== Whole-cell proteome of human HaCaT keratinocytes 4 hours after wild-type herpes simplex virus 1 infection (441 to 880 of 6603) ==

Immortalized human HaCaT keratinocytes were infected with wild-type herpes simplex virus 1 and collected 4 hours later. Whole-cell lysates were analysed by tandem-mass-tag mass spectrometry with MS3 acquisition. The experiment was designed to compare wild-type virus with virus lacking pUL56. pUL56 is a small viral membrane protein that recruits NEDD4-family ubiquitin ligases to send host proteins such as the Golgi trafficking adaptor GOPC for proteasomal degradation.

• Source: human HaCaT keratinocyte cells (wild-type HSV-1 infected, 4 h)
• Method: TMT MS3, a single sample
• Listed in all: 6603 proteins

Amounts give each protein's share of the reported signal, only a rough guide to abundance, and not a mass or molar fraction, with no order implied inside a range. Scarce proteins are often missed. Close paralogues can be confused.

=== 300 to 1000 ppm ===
• ABCD3 – ATP-binding cassette sub-family D member 3
• ABCF2 – ATP-binding cassette sub-family F member 2
• ACACA – Acetyl-CoA carboxylase 1
• ACADVL – Very long-chain specific acyl-CoA dehydrogenase, mitochondrial
• ACAT1 – Acetyl-CoA acetyltransferase, mitochondrial
• ACO2 – Aconitate hydratase, mitochondrial
• ACOT7 – Cytosolic acyl coenzyme A thioester hydrolase
• ACSL3 – Fatty acid CoA ligase Acsl3
• ADH5 – Alcohol dehydrogenase class-3
• AGPS – Alkyldihydroxyacetonephosphate synthase, peroxisomal
• AIMP2 – Aminoacyl tRNA synthase complex-interacting multifunctional protein 2
• AKR1A1 – Aldo-keto reductase family 1 member A1
• ALDH18A1 – Delta-1-pyrroline-5-carboxylate synthase
• ALDH9A1 – 4-trimethylaminobutyraldehyde dehydrogenase
• ALPP – Alkaline phosphatase, placental type
• ANKHD1 – Ankyrin repeat and KH domain-containing protein 1
• ANP32B – Acidic leucine-rich nuclear phosphoprotein 32 family member B
• ANXA2 – Annexin A2
• ANXA3 – Annexin A3
• ANXA7 – Annexin A7
• AP2A1 – AP-2 complex subunit alpha-1
• API5 – Apoptosis inhibitor 5
• ARHGEF2 – Rho guanine nucleotide exchange factor 2
• ASCC3 – Activating signal cointegrator 1 complex subunit 3
• ATAD3B – ATPase family AAA domain-containing protein 3B
• ATL3 – Atlastin-3
• ATP2A3 – Sarcoplasmic/endoplasmic reticulum calcium ATPase 3
• ATP5PO – ATP synthase peripheral stalk subunit OSCP, mitochondrial
• ATXN2L – Ataxin-2-like protein
• BAZ1A – Bromodomain adjacent to zinc finger domain protein 1A
• BAZ1B – Tyrosine-protein kinase BAZ1B
• BCLAF1 – Bcl-2-associated transcription factor 1
• BPTF – Nucleosome-remodeling factor subunit BPTF
• BZW2 – eIF5-mimic protein 1
• CAPG – Macrophage-capping protein
• CAPN2 – Calpain-2 catalytic subunit
• CAPRIN1 – Caprin-1
• CAPZB – F-actin-capping protein subunit beta
• CARS1 – Cysteine--tRNA ligase, cytoplasmic
• CAV1 – Caveolin-1
• CAVIN1 – Caveolae-associated protein 1
• CCAR1 – Cell division cycle and apoptosis regulator protein 1
• CDC5L – Cell division cycle 5-like protein
• CDV3 – Protein CDV3 homolog
• CGN – Cingulin
• CHMP2A – Charged multivesicular body protein 2a
• CHMP4B – Charged multivesicular body protein 4b
• CKMT1A – Creatine kinase U-type, mitochondrial
• CLIC1 – Chloride intracellular channel protein 1
• CLUH – Clustered mitochondria protein homolog
• CNOT1 – CCR4-NOT transcription complex subunit 1
• COPG2 – Coatomer subunit gamma-2
• CORO1C – Coronin-1C
• COTL1 – Coactosin-like protein
• CS – Citrate synthase, mitochondrial
• CTCF – Transcriptional repressor CTCF
• CTR9 – RNA polymerase-associated protein CTR9 homolog
• CUL2 – Cullin-2
• CYFIP1 – Cytoplasmic FMR1-interacting protein 1
• DBNL – Drebrin-like protein
• DCTN1 – Dynactin subunit 1
• DDT – D-dopachrome decarboxylase
• DDX19B – ATP-dependent RNA helicase DDX19B
• DDX24 – ATP-dependent RNA helicase DDX24
• DDX39B – Spliceosome RNA helicase DDX39B
• DEK – Protein DEK
• DHX30 – ATP-dependent RNA helicase DHX30
• DIS3 – Exosome complex exonuclease RRP44
• DLST – Dihydrolipoyllysine-residue succinyltransferase component of 2-oxoglutarate dehydrogenase complex, mitochondrial
• DNAAF5 – Dynein axonemal assembly factor 5
• DNAJA1 – DnaJ homolog subfamily A member 1
• DNM1L – Dynamin-1-like protein
• DNM2 – Dynamin-2
• DNTTIP2 – Deoxynucleotidyltransferase terminal-interacting protein 2
• DOCK5 – Dedicator of cytokinesis protein 5
• DPYSL2 – Dihydropyrimidinase-related protein 2
• DSG3 – Desmoglein-3
• DST – Dystonin
• DYNC1LI2 – Cytoplasmic dynein 1 light intermediate chain 2
• ECPAS – Proteasome adapter and scaffold protein ECM29
• EEF1B2 – Elongation factor 1-beta
• EHD1 – EH domain-containing protein 1
• EIF2S3 – Eukaryotic translation initiation factor 2 subunit 3
• EIF3E – Eukaryotic translation initiation factor 3 subunit E
• EIF3G – Eukaryotic translation initiation factor 3 subunit G
• EIF3L – Eukaryotic translation initiation factor 3 subunit L
• EIF4A3 – Eukaryotic initiation factor 4A-III
• ELAC2 – Zinc phosphodiesterase ELAC protein 2
• EPB41L2 – Band 4.1-like protein 2
• EPS15 – Epidermal growth factor receptor substrate 15
• ERC1 – ELKS/Rab6-interacting/CAST family member 1
• ERLIN2 – Erlin-2
• ERP44 – Endoplasmic reticulum resident protein 44
• ETF1 – Eukaryotic peptide chain release factor subunit 1
• ETFA – Electron transfer flavoprotein subunit alpha, mitochondrial
• ETFB – Electron transfer flavoprotein subunit beta
• EXOSC10 – Exosome complex component 10
• FAM120A – Constitutive coactivator of PPAR-gamma-like protein 1
• FAM83H – Protein FAM83H
• FARSB – Phenylalanine--tRNA ligase beta subunit
• FERMT1 – Fermitin family homolog 1
• FTSJ3 – pre-rRNA 2'-O-ribose RNA methyltransferase FTSJ3
• FUBP3 – Far upstream element-binding protein 3
• G3BP1 – Ras GTPase-activating protein-binding protein 1
• G6PD – Glucose-6-phosphate 1-dehydrogenase
• GANAB – Neutral alpha-glucosidase AB
• GFPT1 – Glutamine--fructose-6-phosphate aminotransferase [isomerizing] 1
• GNL3 – Guanine nucleotide-binding protein-like 3
• GPD2 – Glycerol-3-phosphate dehydrogenase, mitochondrial
• GSN – Gelsolin
• GSTO1 – Glutathione S-transferase omega-1
• GTF2F1 – General transcription factor IIF subunit 1
• GTPBP4 – GTP-binding protein 4
• H1-0 – Histone H1.0
• H1-3 – Histone H1.3
• H1-5 – Histone H1.5
• HCFC1 – Host cell factor 1
• HEATR1 – HEAT repeat-containing protein 1
• HECTD1 – E3 ubiquitin-protein ligase HECTD1
• HGS – Hepatocyte growth factor-regulated tyrosine kinase substrate
• HNRNPD – Heterogeneous nuclear ribonucleoprotein D0
• HNRNPDL – Heterogeneous nuclear ribonucleoprotein D-like
• HNRNPF – Heterogeneous nuclear ribonucleoprotein F
• HNRNPH1 – Heterogeneous nuclear ribonucleoprotein H
• HP1BP3 – Heterochromatin protein 1-binding protein 3
• HSD17B4 – Peroxisomal multifunctional enzyme type 2
• HSPB1 – Heat shock protein beta-1
• HSPE1 – 10 kDa heat shock protein, mitochondrial
• HTATSF1 – 17S U2 SnRNP complex component HTATSF1
• IARS2 – Isoleucine--tRNA ligase, mitochondrial
• IDE – Insulin-degrading enzyme
• IFIT1 – Antiviral innate immune response effector IFIT1
• IFIT2 – Interferon-induced protein with tetratricopeptide repeats 2
• IL18 – Interleukin-18
• ILF2 – Interleukin enhancer-binding factor 2
• INF2 – Inverted formin-2
• IPO7 – Importin-7
• IRF6 – Interferon regulatory factor 6
• JPT2 – Jupiter microtubule associated homolog 2
• KHDRBS1 – KH domain-containing, RNA-binding, signal transduction-associated protein 1
• KIF11 – Kinesin-like protein KIF11
• KIF23 – Kinesin-like protein KIF23
• KIF4A – Chromosome-associated kinesin KIF4A
• KLC1 – Kinesin light chain 1
• KMT2A – Histone-lysine N-methyltransferase 2A
• KNL1 – Outer kinetochore KNL1 complex subunit KNL1
• KPNB1 – Importin subunit beta-1
• LAMB3 – Laminin subunit beta-3
• LAMC2 – Laminin subunit gamma-2
• LAP3 – Cytosol aminopeptidase
• LARP1 – La-related protein 1
• LETM1 – Mitochondrial proton/calcium exchanger protein
• LIG1 – DNA ligase 1
• LMO7 – LIM domain only protein 7
• LONP1 – Lon protease homolog, mitochondrial
• LRRC47 – Leucine-rich repeat-containing protein 47
• LTA4H – Leukotriene A-4 hydrolase
• MACROH2A1 – Core histone macro-H2A.1
• MARCKS – Myristoylated alanine-rich C-kinase substrate
• MCTS1 – Malignant T-cell-amplified sequence 1
• MDC1 – Mediator of DNA damage checkpoint protein 1
• MDN1 – Midasin
• MIA3 – Transport and Golgi organization protein 1 homolog
• MICALL1 – MICAL-like protein 1
• MISP – Mitotic interactor and substrate of PLK1
• MPI – Mannose-6-phosphate isomerase
• MPRIP – Myosin phosphatase Rho-interacting protein
• MRE11 – Double-strand break repair protein MRE11
• MSH2 – DNA mismatch repair protein Msh2
• MSH6 – DNA mismatch repair protein Msh6
• MTA2 – Metastasis-associated protein MTA2
• MVP – Major vault protein
• MYL12B – Myosin regulatory light chain 12B
• MYO1E – Unconventional myosin-Ie
• NACA – Nascent polypeptide-associated complex subunit alpha, muscle-specific form
• NAMPT – Nicotinamide phosphoribosyltransferase
• NARS1 – Asparagine--tRNA ligase, cytoplasmic
• NCAPD2 – Condensin complex subunit 1
• NCKAP1 – Nck-associated protein 1
• NIBAN1 – Protein Niban 1
• NIPBL – Nipped-B-like protein
• NLRP2 – NACHT, LRR and PYD domains-containing protein 2
• NNT – NAD(P) transhydrogenase, mitochondrial
• NOC3L – Nucleolar complex protein 3 homolog
• NOMO2 – BOS complex subunit NOMO2
• NOP58 – Nucleolar protein 58
• NSF – Vesicle-fusing ATPase
• NUP133 – Nuclear pore complex protein Nup133
• NUP153 – Nuclear pore complex protein Nup153
• NUP205 – Nuclear pore complex protein Nup205
• NUP214 – Nuclear pore complex protein Nup214
• NUP98 – Nuclear pore complex protein Nup98-Nup96
• NUTF2 – Nuclear transport factor 2
• OAT – Ornithine aminotransferase, mitochondrial
• OGA – Protein O-GlcNAcase
• OGDH – 2-oxoglutarate dehydrogenase complex component E1
• OPA1 – Dynamin-like GTPase OPA1, mitochondrial
• OPTN – Optineurin
• PAK2 – Serine/threonine-protein kinase PAK 2
• PCBP1 – Poly(rC)-binding protein 1
• PCBP2 – Poly(rC)-binding protein 2
• PDS5A – Sister chromatid cohesion protein PDS5 homolog A
• PES1 – Pescadillo homolog
• PGD – 6-phosphogluconate dehydrogenase, decarboxylating
• PHB1 – Prohibitin 1
• PHB2 – Prohibitin-2
• PHF3 – PHD finger protein 3
• PITPNB – Phosphatidylinositol transfer protein beta isoform
• PITRM1 – Presequence protease, mitochondrial
• PKP2 – Plakophilin-2
• PLIN3 – Perilipin-3
• PNP – Purine nucleoside phosphorylase
• PNPT1 – Polyribonucleotide nucleotidyltransferase 1, mitochondrial
• POLR2A – DNA-directed RNA polymerase II subunit RPB1
• PPM1G – Protein phosphatase 1G
• PPP1R13L – RelA-associated inhibitor
• PRDX2 – Peroxiredoxin-2
• PRMT5 – Protein arginine N-methyltransferase 5
• PRPF19 – Pre-mRNA-processing factor 19
• PRPF3 – U4/U6 small nuclear ribonucleoprotein Prp3
• PSMA3 – Proteasome subunit alpha type-3
• PSMA4 – Proteasome subunit alpha type-4
• PSMB7 – Proteasome subunit beta type-7
• PSMC4 – 26S proteasome regulatory subunit 6B
• PSMC6 – 26S proteasome regulatory subunit 10B
• PSMD11 – 26S proteasome non-ATPase regulatory subunit 11
• PSPC1 – Paraspeckle component 1
• PTMA – Prothymosin alpha
• QARS1 – Glutamine--tRNA ligase
• RAB11FIP1 – Rab11 family-interacting protein 1
• RAB3GAP2 – Rab3 GTPase-activating protein non-catalytic subunit
• RAB7A – Ras-related protein Rab-7a
• RALB – Ras-related protein Ral-B
• RBBP6 – E3 ubiquitin-protein ligase RBBP6
• RBBP7 – Histone-binding protein RBBP7
• RBM12 – RNA-binding protein 12
• RBM25 – RNA-binding protein 25
• RBM26 – RNA-binding protein 26
• RBM28 – RNA-binding protein 28
• RCC2 – Protein RCC2
• RDX – Radixin
• RNF40 – E3 ubiquitin-protein ligase BRE1B
• RO60 – RNA-binding protein RO60
• ROCK2 – Rho-associated protein kinase 2
• RPL10 – Large ribosomal subunit protein uL16
• RPL13A – Large ribosomal subunit protein uL13
• RPL18 – Large ribosomal subunit protein eL18
• RPL18A – Large ribosomal subunit protein eL20
• RPL23A – Large ribosomal subunit protein uL23
• RPL26 – Large ribosomal subunit protein uL24
• RPL35A – Large ribosomal subunit protein eL33
• RPL6 – Large ribosomal subunit protein eL6
• RPL8 – Large ribosomal subunit protein uL2
• RPL9 – Large ribosomal subunit protein uL6
• RPS16 – Small ribosomal subunit protein uS9
• RPS17 – Small ribosomal subunit protein eS17
• RPS18 – Small ribosomal subunit protein uS13
• RPS4X – Small ribosomal subunit protein eS4, X isoform
• RPS5 – Small ribosomal subunit protein uS7
• RPS6 – Small ribosomal subunit protein eS6
• RPS6KA1 – Ribosomal protein S6 kinase alpha-1
• RRP12 – RRP12-like protein
• RSF1 – Remodeling and spacing factor 1
• RSL1D1 – Ribosomal L1 domain-containing protein 1
• RTCB – RNA-splicing ligase RtcB homolog
• S100A11 – Protein S100-A11
• SAE1 – SUMO-activating enzyme subunit 1
• SAFB – Scaffold attachment factor B1
• SAMD9 – Sterile alpha motif domain-containing protein 9
• SAR1B – Small COPII coat GTPase SAR1B
• SARS1 – Serine--tRNA ligase, cytoplasmic
• SCEL – Sciellin
• SCFD1 – Sec1 family domain-containing protein 1
• SCP2 – Sterol carrier protein 2
• SEC16A – Protein transport protein Sec16A
• SEC24C – Protein transport protein Sec24C
• SERPINB13 – Serpin B13
• SET – Protein SET
• SF1 – Splicing factor 1
• SH3GL1 – Endophilin-A2
• SHMT2 – Serine hydroxymethyltransferase, mitochondrial
• SHTN1 – Shootin-1
• SKP1 – S-phase kinase-associated protein 1
• SLC25A24 – Mitochondrial adenyl nucleotide antiporter SLC25A24
• SLC25A4 – ADP/ATP translocase 1
• SMARCA4 – SWI/SNF-related matrix-associated actin-dependent regulator of chromatin subfamily A member 4
• SMARCA5 – SWI/SNF-related matrix-associated actin-dependent regulator of chromatin subfamily A member 5
• SMARCC2 – SWI/SNF complex subunit SMARCC2
• SNRNP70 – U1 small nuclear ribonucleoprotein 70 kDa
• SNRPD2 – Small nuclear ribonucleoprotein Sm D2
• SRPRA – Signal recognition particle receptor subunit alpha
• SRRM2 – Serine/arginine repetitive matrix protein 2
• SSRP1 – FACT complex subunit SSRP1
• STK39 – STE20/SPS1-related proline-alanine-rich protein kinase
• SUGT1 – Protein SGT1 homolog
• TBC1D2 – TBC1 domain family member 2A
• TCEA1 – Transcription elongation factor A protein 1
• TES – Testin
• TFG – Protein TFG
• THOC2 – THO complex subunit 2
• TJP1 – Tight junction protein 1
• TOMM40 – Mitochondrial import receptor subunit TOM40 homolog
• TP53BP1 – TP53-binding protein 1
• TPP2 – Tripeptidyl-peptidase 2
• TPX2 – Targeting protein for Xklp2
• TRIM25 – E3 ubiquitin/ISG15 ligase TRIM25
• TRIP11 – Thyroid receptor-interacting protein 11
• TRMT6 – tRNA (adenine(58)-N(1))-methyltransferase non-catalytic subunit TRM6
• TUBA1C – Tubulin alpha-1C chain
• TUBB6 – Tubulin beta-6 chain
• TXNDC5 – Thioredoxin domain-containing protein 5
• UBA2 – SUMO-activating enzyme subunit 2
• UBA6 – Ubiquitin-like modifier-activating enzyme 6
• UBAP2L – Ubiquitin-associated protein 2-like
• UBR5 – E3 ubiquitin-protein ligase UBR5
• UBTF – Nucleolar transcription factor 1
• UBXN4 – UBX domain-containing protein 4
• UGGT1 – UDP-glucose:glycoprotein glucosyltransferase 1
• UGP2 – UTP--glucose-1-phosphate uridylyltransferase
• UMPS – Uridine 5'-monophosphate synthase
• UNC45A – Protein unc-45 homolog A
• USP14 – Ubiquitin carboxyl-terminal hydrolase 14
• USP5 – Ubiquitin carboxyl-terminal hydrolase 5
• UTP20 – Small subunit processome component 20 homolog
• UTRN – Utrophin
• VAPA – Vesicle-associated membrane protein-associated protein A
• VAPB – Vesicle-associated membrane protein-associated protein B/C
• VAV2 – Guanine nucleotide exchange factor VAV2
• VDAC1 – Non-selective voltage-gated ion channel VDAC1
• VDAC2 – Non-selective voltage-gated ion channel VDAC2
• VDAC3 – Non-selective voltage-gated ion channel VDAC3
• VPS4B – Vacuolar protein sorting-associated protein 4B
• VWA8 – von Willebrand factor A domain-containing protein 8
• WARS1 – Tryptophan--tRNA ligase, cytoplasmic
• WBP11 – WW domain-binding protein 11
• WDHD1 – WD repeat and HMG-box DNA-binding protein 1
• WDR1 – WD repeat-containing protein 1
• WDR3 – WD repeat-containing protein 3
• XRN2 – 5'-3' exoribonuclease 2
• YBX1 – Y-box-binding protein 1
• YWHAG – 14-3-3 protein gamma
• YWHAH – 14-3-3 protein eta
• ZC3HAV1 – Zinc finger CCCH-type antiviral protein 1
• ZFR – Zinc finger RNA-binding protein
• ZNF638 – Zinc finger protein 638
• ZNFX1 – NFX1-type zinc finger-containing protein 1
• ZRANB2 – Zinc finger Ran-binding domain-containing protein 2

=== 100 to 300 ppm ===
• ACTR2 – Actin-related protein 2
• ADRM1 – Proteasomal ubiquitin receptor ADRM1
• AP1B1 – AP-1 complex subunit beta-1
• AP2M1 – AP-2 complex subunit mu
• ARHGDIA – Rho GDP-dissociation inhibitor 1
• ATP6V1A – V-type proton ATPase catalytic subunit A
• BPNT1 – 3'(2'),5'-bisphosphate nucleotidase 1
• BRIX1 – Ribosome biogenesis protein BRX1 homolog
• BUB3 – Mitotic checkpoint protein BUB3
• C6orf132 – Uncharacterized protein C6orf132
• CASK – Peripheral plasma membrane protein CASK
• CBR1 – Carbonyl reductase [NADPH] 1
• CBX3 – Chromobox protein homolog 3
• CIT – Citron Rho-interacting kinase
• CKAP4 – Cytoskeleton-associated protein 4
• CPT1A – Carnitine O-palmitoyltransferase 1, liver isoform
• CRYBG3 – Very large A-kinase anchor protein
• CTTN – Src substrate cortactin
• CUL4B – Cullin-4B
• CWF19L1 – CWF19-like protein 1
• CYCS – Cytochrome c
• DBI – Acyl-CoA-binding protein
• DDX54 – ATP-dependent RNA helicase DDX54
• DNAJB1 – DnaJ homolog subfamily B member 1
• DNAJC7 – DnaJ homolog subfamily C member 7
• DPP3 – Dipeptidyl peptidase 3
• DYNC1LI1 – Cytoplasmic dynein 1 light intermediate chain 1
• EHBP1L1 – EH domain-binding protein 1-like protein 1
• EIF3J – Eukaryotic translation initiation factor 3 subunit J
• FEN1 – Flap endonuclease 1
• FLOT2 – Flotillin-2
• GOLGA3 – Golgin subfamily A member 3
• GRPEL1 – GrpE protein homolog 1, mitochondrial
• GTF3C4 – General transcription factor 3C polypeptide 4
• HMGB3 – High mobility group protein B3
• HNRNPAB – Heterogeneous nuclear ribonucleoprotein A/B
• HSD17B10 – 3-hydroxyacyl-CoA dehydrogenase type-2
• KIF15 – Kinesin-like protein KIF15
• LGALS3 – Galectin-3
• LMAN1 – Protein ERGIC-53
• LRRC59 – Leucine-rich repeat-containing protein 59
• MRPL39 – Large ribosomal subunit protein mL39
• MRPS22 – Small ribosomal subunit protein mS22
• MTDH – Protein LYRIC
• NIT2 – Omega-amidase NIT2
• NOL8 – Nucleolar protein 8
• NQO1 – NAD(P)H dehydrogenase [quinone] 1
• NUP54 – Nucleoporin p54
• PAICS – Bifunctional phosphoribosylaminoimidazole carboxylase/phosphoribosylaminoimidazole succinocarboxamide synthetase
• PLCB3 – 1-phosphatidylinositol 4,5-bisphosphate phosphodiesterase beta-3
• PPP1R12A – Protein phosphatase 1 regulatory subunit 12A
• PRRC2B – Protein PRRC2B
• PRXL2A – Peroxiredoxin-like 2A
• PSMA7 – Proteasome subunit alpha type-7
• PSME2 – Proteasome activator complex subunit 2
• RABGAP1 – Rab GTPase-activating protein 1
• RACGAP1 – Rac GTPase-activating protein 1
• RAN – GTP-binding nuclear protein Ran
• RB1 – Retinoblastoma-associated protein
• RNPEP – Aminopeptidase B
• ROCK1 – Rho-associated protein kinase 1
• RPL19 – Large ribosomal subunit protein eL19
• RPL23 – Large ribosomal subunit protein uL14
• RPS11 – Small ribosomal subunit protein uS17
• SERPINB1 – Leukocyte elastase inhibitor
• SIN3A – Paired amphipathic helix protein Sin3a
• SKIC3 – Superkiller complex protein 3
• SNRPA – U1 small nuclear ribonucleoprotein A
• SNRPD3 – Small nuclear ribonucleoprotein Sm D3
• SNX1 – Sorting nexin-1
• SPCS2 – Signal peptidase complex subunit 2
• SRP14 – Signal recognition particle 14 kDa protein
• SRSF1 – Serine/arginine-rich splicing factor 1
• STOML2 – Stomatin-like protein 2, mitochondrial
• STT3A – Dolichyl-diphosphooligosaccharide--protein glycosyltransferase subunit STT3A
• SUCLA2 – Succinate--CoA ligase [ADP-forming] subunit beta, mitochondrial
• SYMPK – Symplekin
• TAF15 – TATA-binding protein-associated factor 2N
• TCERG1 – Transcription elongation regulator 1
• TNPO1 – Transportin-1
• TOMM34 – Mitochondrial import receptor subunit TOM34
• TPD52L2 – Tumor protein D54
• TSR1 – Pre-rRNA-processing protein TSR1 homolog
• UBE2N – Ubiquitin-conjugating enzyme E2 N
• UCHL3 – Ubiquitin carboxyl-terminal hydrolase isozyme L3
• UQCRC2 – Cytochrome b-c1 complex subunit 2, mitochondrial
• UTP14A – U3 small nucleolar RNA-associated protein 14 homolog A
• VARS1 – Valine--tRNA ligase
• VPS13A – Intermembrane lipid transfer protein VPS13A
• VPS35 – Vacuolar protein sorting-associated protein 35
• XPO5 – Exportin-5
• ZC3H14 – Zinc finger CCCH domain-containing protein 14
• ZNF622 – Cytoplasmic 60S subunit biogenesis factor ZNF622